rsmH (Ribosomal RNA small subunit methyltransferase H), Escherichia coli

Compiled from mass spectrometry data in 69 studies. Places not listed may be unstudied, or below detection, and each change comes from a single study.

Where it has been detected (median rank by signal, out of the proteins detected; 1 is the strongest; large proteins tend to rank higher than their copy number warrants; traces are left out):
* cultured cells (Escherichia coli with Piromyces finnis) [no. 510 of 1600 (1 study)]
* cultured cells (Escherichia coli with Escherichia virus T7) [no. 680 of 2700 (1 study)]
* cultured cells (Escherichia coli with Eggerthella lenta) [no. 490 of 1300 (1 study)]
* cultured cells (Escherichia coli with Escherichia phage hildybeyeler) [no. 800 of 2400 (1 study)]
* cultured cells [no. 690 of 1700 (58 studies, middle half 580 to 790)]
* biofilm [no. 790 of 2100 (2 studies, 780 to 800)]
* adhered cells [no. 700 of 1000 (1 study)]
* biofilm (Proteus mirabilis with Escherichia coli) [no. 1800 of 5300 (1 study)]
* biofilm (Proteus mirabilis with Escherichia coli with Enterococcus faecalis) [no. 2000 of 5700 (1 study)]
* SNU-C5 cells (Homo sapiens with Escherichia coli) [no. 5600 of 9100 (1 study)]

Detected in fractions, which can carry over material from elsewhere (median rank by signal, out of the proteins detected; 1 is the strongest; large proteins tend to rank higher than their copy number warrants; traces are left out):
* cultured cells, ribosomes [no. 160 of 660 (1 study)]
* cultured cells, insoluble fraction [no. 480 of 2100 (1 study)]
* cultured cells, soluble high molecular weight fraction [no. 460 of 1800 (1 study)]
* cultured cells, soluble fraction [no. 540 of 2100 (1 study)]

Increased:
* Escherichia coli K-12 cells growing in LB; 90 min outgrowth vs stationary phase (0 min): 4x (n=2)
* Escherichia coli ATCC 25922 grown to early stationary phase in Mueller-Hinton broth; nitroxoline-resistant mutant M10 vs wild type: 1.5x (n=4)
* soluble fraction of E. coli delta metC cells grown in minimal medium to stationary phase; Resc4 expression vs natural metC expression: 2.1x (n=3)

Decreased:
* Escherichia coli W3110 Δrha cells carrying a rhamnose-inducible expression vector, grown in LB; periplasmic hGH production (DsbA signal peptide) vs empty vector: 1.7x (n=3)
* Escherichia coli K-12 DH5α cells grown in M9LB medium; exponential phase vs lag phase: 1.3x (n=3)
* Escherichia coli ATCC 25922 grown to early stationary phase in Mueller-Hinton broth; nitroxoline-resistant mutant M7 vs wild type: 1.6x (n=4)

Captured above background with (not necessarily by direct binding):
* anti-FLAG pull-downs from Escherichia coli K12 lysate with TEV elution; RpoB-SPA pull-down vs untagged K12 mock pull-down: quantified only in RpoB bait (n=3, technical repeats)
* anti-FLAG pull-downs from formaldehyde-crosslinked Escherichia coli MG1655 cultures; RpoC-3xFLAG pull-down vs no-FLAG control pull-down: 2.4x (n=3)

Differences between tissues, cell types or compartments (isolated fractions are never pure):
* Escherichia coli cultured cells; outer membrane vesicles vs parent whole bacteria: 8.9x higher (n=3)